**Saccharomyces cerevisiae Prephenate dehydrogenase [NADP(+)] (TYR1)**

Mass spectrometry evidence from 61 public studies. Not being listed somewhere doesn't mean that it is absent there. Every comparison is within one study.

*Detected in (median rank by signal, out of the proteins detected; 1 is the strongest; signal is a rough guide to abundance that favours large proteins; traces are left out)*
cultured cells  no. 1500 of 3500 (57 studies, middle half 1300 to 1800)
meiotic cells  no. 1800 of 2600 (1 study)

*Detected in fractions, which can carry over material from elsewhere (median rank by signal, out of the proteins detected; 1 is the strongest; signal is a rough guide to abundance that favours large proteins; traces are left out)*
cultured cells, chromatin  no. 980 of 4000 (1 study)

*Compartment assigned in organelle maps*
cytosol  yeast cells

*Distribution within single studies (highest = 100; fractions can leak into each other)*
fractions of cultured cells: cytosol 100, 3,000 g pellet 29, 1,000 g pellet 25, 12,000 g pellet 24, down to 78,000 g pellet 2

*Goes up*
wild-type Saccharomyces cerevisiae cells grown in SCD medium | tunicamycin (4 h) vs untreated | 1.6× (n=4)
Saccharomyces cerevisiae BY4741 cells grown in YPD | tif51A-3 eIF5A mutant vs wild-type, both at 25°C | 2.1× (n=3)
clarified lysate of Saccharomyces cerevisiae BY4742 cells from log-phase culture | desiccated and rehydrated soluble fraction vs total lysate | 1.7× (n=3)

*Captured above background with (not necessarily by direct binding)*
anti-HA pull-downs from Saccharomyces cerevisiae cell lysates | HA-PUB1 WT pull-down vs background control pull-down | 4.1× (n=5)
anti-HA pull-downs from Saccharomyces cerevisiae cell lysates | HA-PUB1 mutant N pull-down vs background control pull-down | 4× (n=5)
FTP affinity purifications from Saccharomyces cerevisiae cells | wild-type uS5-FTP pull-down vs FTP alone | quantified only in uS5 wild type (n=4)